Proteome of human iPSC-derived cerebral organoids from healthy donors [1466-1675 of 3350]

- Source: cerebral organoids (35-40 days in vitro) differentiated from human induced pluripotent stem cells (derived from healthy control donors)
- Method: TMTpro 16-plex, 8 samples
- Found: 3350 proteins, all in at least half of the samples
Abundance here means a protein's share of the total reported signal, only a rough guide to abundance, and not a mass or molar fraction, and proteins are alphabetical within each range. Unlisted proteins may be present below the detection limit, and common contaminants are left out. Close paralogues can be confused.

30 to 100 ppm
- ABCD3 – ATP-binding cassette sub-family D member 3 [P28288]
- ABHD10 – Palmitoyl-protein thioesterase ABHD10, mitochondrial [Q9NUJ1]
- ACADSB – Short/branched chain specific acyl-CoA dehydrogenase, mitochondrial [P45954]
- ACSS2 – Acetyl-coenzyme A synthetase, cytoplasmic [Q9NR19]
- ADSS2 – Adenylosuccinate synthetase isozyme 2 [P30520]
- ANXA3 – Annexin A3 [P12429]
- AP3B1 – AP-3 complex subunit beta-1 [O00203]
- ARFGEF2 – Brefeldin A-inhibited guanine nucleotide-exchange protein 2 [Q9Y6D5]
- ARHGAP17 – Rho GTPase-activating protein 17 [Q68EM7]
- ARMT1 – Damage-control phosphatase ARMT1 [Q9H993]
- ARPC5 – Actin-related protein 2/3 complex subunit 5 [O15511]
- ARPC5L – Actin-related protein 2/3 complex subunit 5-like protein [Q9BPX5]
- ASH2L – Set1/Ash2 histone methyltransferase complex subunit ASH2 [Q9UBL3]
- ATP6V1C1/ATP6V1C2 – V-type proton ATPase subunit C 1 [P21283]
- ATP6V1H – V-type proton ATPase subunit H [Q9UI12]
- ATXN2 – Ataxin-2 [Q99700]
- BAG6 – Large proline-rich protein BAG6 [P46379]
- BCAS2 – Pre-mRNA-splicing factor SPF27 [O75934]
- BLVRA – Biliverdin reductase A [P53004]
- BLVRB – Flavin reductase (NADPH) [P30043]
- BOLA2 – BolA-like protein 2 [Q9H3K6]
- BPHL – Serine hydrolase BPHL [Q86WA6]
- BTF3 – Transcription factor BTF3 [P20290]
- CADM1 – Cell adhesion molecule 1 [Q9BY67]
- CAP2 – Adenylyl cyclase-associated protein 2 [P40123]
- CCAR1 – Cell division cycle and apoptosis regulator protein 1 [Q8IX12]
- CCDC22 – Coiled-coil domain-containing protein 22 [O60826]
- CD59 – CD59 glycoprotein [P13987]
- CDH1 – Cadherin-1 [P12830]
- CDK11B – Cyclin-dependent kinase 11B [P21127]
- CDO1 – Cysteine dioxygenase type 1 [Q16878]
- CENPV – Centromere protein V [Q7Z7K6]
- CFAP20 – Cilia- and flagella-associated protein 20 [Q9Y6A4]
- CHAMP1 – Chromosome alignment-maintaining phosphoprotein 1 [Q96JM3]
- CHERP – Calcium homeostasis endoplasmic reticulum protein [Q8IWX8]
- CNPY2 – Protein canopy homolog 2 [Q9Y2B0]
- CNPY3 – Protein canopy homolog 3 [Q9BT09]
- CNTFR – Ciliary neurotrophic factor receptor subunit alpha [P26992]
- COL15A1 – Collagen alpha-1(XV) chain [P39059]
- COL26A1/COL9A1 – Collagen alpha-1(XXVI) chain [Q96A83]
- COL4A1 – Collagen alpha-1(IV) chain [P02462]
- COMT – Catechol O-methyltransferase [P21964]
- COPZ1 – Coatomer subunit zeta-1 [P61923]
- CORO1A – Coronin-1A [P31146]
- CPSF7 – Cleavage and polyadenylation specificity factor subunit 7 [Q8N684]
- CPVL – Probable serine carboxypeptidase CPVL [Q9H3G5]
- CRK – Adapter molecule crk [P46108]
- CRNKL1 – Crooked neck-like protein 1 [Q9BZJ0]
- CTSA – Lysosomal protective protein [P10619]
- CUTA – Protein CutA [O60888]
- CYRIB – CYFIP-related Rac1 interactor B [Q9NUQ9]
- DAZAP1 – DAZ-associated protein 1 [Q96EP5]
- DCAF7 – DDB1- and CUL4-associated factor 7 [P61962]
- DCTN4 – Dynactin subunit 4 [Q9UJW0]
- DDX18 – ATP-dependent RNA helicase DDX18 [Q9NVP1]
- DHRS7 – Dehydrogenase/reductase SDR family member 7 [Q9Y394]
- DPM1 – Dolichol-phosphate mannosyltransferase subunit 1 [O60762]
- EIF3J – Eukaryotic translation initiation factor 3 subunit J [O75822]
- EIF4A2 – Eukaryotic initiation factor 4A-II [Q14240]
- ELOC – Elongin-C [Q15369]
- EPB41L3 – Band 4.1-like protein 3 [Q9Y2J2]
- EPHX2 – Bifunctional epoxide hydrolase 2 [P34913]
- EPS15L1 – Epidermal growth factor receptor substrate 15-like 1 [Q9UBC2]
- ERC1 – ELKS/Rab6-interacting/CAST family member 1 [Q8IUD2]
- FADS2 – Acyl-CoA 6-desaturase [O95864]
- FAM3C – Protein FAM3C [Q92520]
- FKBP7 – Peptidyl-prolyl cis-trans isomerase FKBP7 [Q9Y680]
- FKBP8 – Peptidyl-prolyl cis-trans isomerase FKBP8 [Q14318]
- FLOT1 – Flotillin-1 [O75955]
- FNBP1L – Formin-binding protein 1-like [Q5T0N5]
- GALC – Galactocerebrosidase [P54803]
- GALK1 – Galactokinase [P51570]
- GBF1 – Golgi-specific brefeldin A-resistance guanine nucleotide exchange factor 1 [Q92538]
- GLB1/GLB1L – Beta-galactosidase [P16278]
- GLRX5 – Glutaredoxin-related protein 5, mitochondrial [Q86SX6]
- GLYR1 – Cytokine-like nuclear factor N-PAC [Q49A26]
- GNG2 – Guanine nucleotide-binding protein G(I)/G(S)/G(O) subunit gamma-2 [P59768]
- GNL3 – Guanine nucleotide-binding protein-like 3 [Q9BVP2]
- GSK3B – Glycogen synthase kinase-3 beta [P49841]
- GUSB – Beta-glucuronidase [P08236]
- H2AZ2/H2AZ1 – Histone H2A.V [Q71UI9]
- HIBADH – 3-hydroxyisobutyrate dehydrogenase, mitochondrial [P31937]
- HMGCS2 – Hydroxymethylglutaryl-CoA synthase, mitochondrial [P54868]
- HSDL2 – Hydroxysteroid dehydrogenase-like protein 2 [Q6YN16]
- HSP90AB2P – Putative heat shock protein HSP 90-beta 2 [Q58FF8]
- ILKAP – Integrin-linked kinase-associated serine/threonine phosphatase 2C [Q9H0C8]
- IQGAP2 – Ras GTPase-activating-like protein IQGAP2 [Q13576]
- JUP – Junction plakoglobin [P14923]
- KPNA2 – Importin subunit alpha-1 [P52292]
- LAMA5 – Laminin subunit alpha-5 [O15230]
- LAS1L – Ribosomal biogenesis protein LAS1L [Q9Y4W2]
- LCP1 – Plastin-2 [P13796]
- LGALS3BP – Galectin-3-binding protein [Q08380]
- LIG3 – DNA ligase 3 [P49916]
- LIMA1 – LIM domain and actin-binding protein 1 [Q9UHB6]
- LIN7C – Protein lin-7 homolog C [Q9NUP9]
- LZIC – Protein LZIC [Q8WZA0]
- LZTFL1 – Leucine zipper transcription factor-like protein 1 [Q9NQ48]
- MACF1 – Microtubule-actin cross-linking factor 1, isoforms 1/2/3/4/5 [Q9UPN3]
- MAGT1 – Dolichyl-diphosphooligosaccharide--protein glycosyltransferase subunit MAGT1 [Q9H0U3]
- MAN2B1 – Lysosomal alpha-mannosidase [O00754]
- MAPT – Microtubule-associated protein tau [P10636]
- MBOAT7 – Membrane-bound acylglycerophosphatidylinositol O-acyltransferase MBOAT7 [Q96N66]
- MCCC2 – Methylcrotonoyl-CoA carboxylase beta chain, mitochondrial [Q9HCC0]
- MOV10 – Helicase MOV-10 [Q9HCE1]
- MRC2 – C-type mannose receptor 2 [Q9UBG0]
- MRE11 – Double-strand break repair protein MRE11 [P49959]
- MTA1 – Metastasis-associated protein MTA1 [Q13330]
- MTAP – S-methyl-5'-thioadenosine phosphorylase [Q13126]
- MTDH – Protein LYRIC [Q86UE4]
- MYBBP1A – Myb-binding protein 1A [Q9BQG0]
- MYH14 – Myosin-14 [Q7Z406]
- MYL6B – Myosin light chain 6B [P14649]
- NAE1 – NEDD8-activating enzyme E1 regulatory subunit [Q13564]
- NAXE – NAD(P)H-hydrate epimerase [Q8NCW5]
- NCBP1 – Nuclear cap-binding protein subunit 1 [Q09161]
- NCOA5 – Nuclear receptor coactivator 5 [Q9HCD5]
- NEDD4 – E3 ubiquitin-protein ligase NEDD4 [P46934]
- NIBAN2 – Protein Niban 2 [Q96TA1]
- NMT1 – Glycylpeptide N-tetradecanoyltransferase 1 [P30419]
- NRDC – Nardilysin [O43847]
- NT5C2 – Cytosolic purine 5'-nucleotidase [P49902]
- NT5DC2 – 5'-nucleotidase domain-containing protein 2 [Q9H857]
- NTPCR – Cancer-related nucleoside-triphosphatase [Q9BSD7]
- NUDT16L1 – Tudor-interacting repair regulator protein [Q9BRJ7]
- NUP155 – Nuclear pore complex protein Nup155 [O75694]
- NUP210 – Nuclear pore membrane glycoprotein 210 [Q8TEM1]
- OCIAD1 – OCIA domain-containing protein 1 [Q9NX40]
- OSBPL8 – Oxysterol-binding protein-related protein 8 [Q9BZF1]
- OXCT1/OXCT2 – Succinyl-CoA:3-ketoacid coenzyme A transferase 1, mitochondrial [P55809]
- PACSIN3 – Protein kinase C and casein kinase substrate in neurons protein 3 [Q9UKS6]
- PAK1 – Serine/threonine-protein kinase PAK 1 [Q13153]
- PANK4 – 4'-phosphopantetheine phosphatase [Q9NVE7]
- PCBD1/PCBD2 – Pterin-4-alpha-carbinolamine dehydratase [P61457]
- PCK2 – Phosphoenolpyruvate carboxykinase [GTP], mitochondrial [Q16822]
- PDXDC1/PDXDC2P – Pyridoxal-dependent decarboxylase domain-containing protein 1 [Q6P996]
- PELP1 – Proline-, glutamic acid- and leucine-rich protein 1 [Q8IZL8]
- PES1 – Pescadillo homolog [O00541]
- PICALM – Phosphatidylinositol-binding clathrin assembly protein [Q13492]
- PLCG1 – 1-phosphatidylinositol 4,5-bisphosphate phosphodiesterase gamma-1 [P19174]
- PMVK – Phosphomevalonate kinase [Q15126]
- POFUT1 – GDP-fucose protein O-fucosyltransferase 1 [Q9H488]
- POTEE/POTEF/POTEI/… – POTE ankyrin domain family member E [Q6S8J3]
- PPIG – Peptidyl-prolyl cis-trans isomerase G [Q13427]
- PPIH – Peptidyl-prolyl cis-trans isomerase H [O43447]
- PPP1R12A – Protein phosphatase 1 regulatory subunit 12A [O14974]
- PRKACA – cAMP-dependent protein kinase catalytic subunit alpha [P17612]
- PRPF31 – U4/U6 small nuclear ribonucleoprotein Prp31 [Q8WWY3]
- PTPN23 – Tyrosine-protein phosphatase non-receptor type 23 [Q9H3S7]
- PURA – Transcriptional activator protein Pur-alpha [Q00577]
- PURB – Transcriptional regulator protein Pur-beta [Q96QR8]
- QTRT1 – Queuine tRNA-ribosyltransferase catalytic subunit 1 [Q9BXR0]
- RAB13/RAB15 – Ras-related protein Rab-13 [P51153]
- RAB1B/RAB1C – Ras-related protein Rab-1B [Q9H0U4]
- RAB4A/RAB4B – Ras-related protein Rab-4A [P20338]
- RANBP3 – Ran-binding protein 3 [Q9H6Z4]
- RAP1GDS1 – Rap1 GTPase-GDP dissociation stimulator 1 [P52306]
- RBBP4 – Histone-binding protein RBBP4 [Q09028]
- RBM26 – RNA-binding protein 26 [Q5T8P6]
- RBMS1/RBMS3 – RNA-binding motif, single-stranded-interacting protein 1 [P29558]
- RBP1 – Retinol-binding protein 1 [P09455]
- RHEB – GTP-binding protein Rheb [Q15382]
- RIF1 – Telomere-associated protein RIF1 [Q5UIP0]
- RPL36AL – Ribosomal protein eL42-like [Q969Q0]
- RTF1 – RNA polymerase-associated protein RTF1 homolog [Q92541]
- RTN3 – Reticulon-3 [O95197]
- SAMM50 – Sorting and assembly machinery component 50 homolog [Q9Y512]
- SEC23IP – SEC23-interacting protein [Q9Y6Y8]
- SEPTIN5 – Septin-5 [Q99719]
- SF3A2 – Splicing factor 3A subunit 2 [Q15428]
- SH3GLB2 – Endophilin-B2 [Q9NR46]
- SHMT1 – Serine hydroxymethyltransferase, cytosolic [P34896]
- SLC25A20 – Mitochondrial carnitine/acylcarnitine carrier protein [O43772]
- SMCHD1 – Structural maintenance of chromosomes flexible hinge domain-containing protein 1 [A6NHR9]
- SNAP29 – Synaptosomal-associated protein 29 [O95721]
- SNRPE – Small nuclear ribonucleoprotein E [P62304]
- SPCS3 – Signal peptidase complex subunit 3 [P61009]
- STAT1/STAT4 – Signal transducer and activator of transcription 1-alpha/beta [P42224]
- STT3B – Dolichyl-diphosphooligosaccharide--protein glycosyltransferase subunit STT3B [Q8TCJ2]
- SULT1A1/SULT1A2 – Sulfotransferase 1A1 [P50225]
- SULT1A4/SULT1A3 – Sulfotransferase 1A4 [P0DMN0]
- SULT1E1 – Sulfotransferase 1E1 [P49888]
- SUPT5H – Transcription elongation factor SPT5 [O00267]
- SYNE2 – Nesprin-2 [Q8WXH0]
- TBC1D13 – TBC1 domain family member 13 [Q9NVG8]
- THOP1 – Thimet oligopeptidase [P52888]
- TIMM13 – Mitochondrial import inner membrane translocase subunit Tim13 [Q9Y5L4]
- TIMM50 – Mitochondrial import inner membrane translocase subunit TIM50 [Q3ZCQ8]
- TIPRL – TIP41-like protein [O75663]
- TJP1 – Tight junction protein 1 [Q07157]
- TM9SF4 – Transmembrane 9 superfamily member 4 [Q92544]
- TMED2 – Transmembrane emp24 domain-containing protein 2 [Q15363]
- TNPO2 – Transportin-2 [O14787]
- TOMM22 – Mitochondrial import receptor subunit TOM22 homolog [Q9NS69]
- TPP2 – Tripeptidyl-peptidase 2 [P29144]
- TTC1 – Tetratricopeptide repeat protein 1 [Q99614]
- TUBA1C – Tubulin alpha-1C chain [Q9BQE3]
- TWF2/TLR9 – Twinfilin-2 [Q6IBS0]
- TXNDC17 – Thioredoxin domain-containing protein 17 [Q9BRA2]
- UBE2E2/UBE2E1 – Ubiquitin-conjugating enzyme E2 E2 [Q96LR5]
- UBFD1 – Ubiquitin domain-containing protein UBFD1 [O14562]
- UBR4 – E3 ubiquitin-protein ligase UBR4 [Q5T4S7]
- UBXN1 – UBX domain-containing protein 1 [Q04323]
- VAC14 – Protein VAC14 homolog [Q08AM6]
- XPOT – Exportin-T [O43592]
- YTHDC1 – YTH domain-containing protein 1 [Q96MU7]
- YTHDF3 – YTH domain-containing family protein 3 [Q7Z739]
- ZC3H18 – Zinc finger CCCH domain-containing protein 18 [Q86VM9]
- ZNF512 – Zinc finger protein 512 [Q96ME7]
- ZYX – Zyxin [Q15942]